XP_423512.2 – translation initiation factor eIF-2B subunit delta isoform X1 in Gallus gallus

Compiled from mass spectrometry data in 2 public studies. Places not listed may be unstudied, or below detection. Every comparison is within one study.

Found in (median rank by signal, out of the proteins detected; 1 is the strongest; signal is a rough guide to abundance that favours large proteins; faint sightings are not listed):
• egg tooth: #690 of 1400 (1 study)
• DF-1 cells: #1100 of 2800 (1 study)
• upper beak epithelium: #850 of 1500 (1 study)
• DF-1 cells (Gallus gallus with Infectious bursal disease virus): #1500 of 2900 (1 study)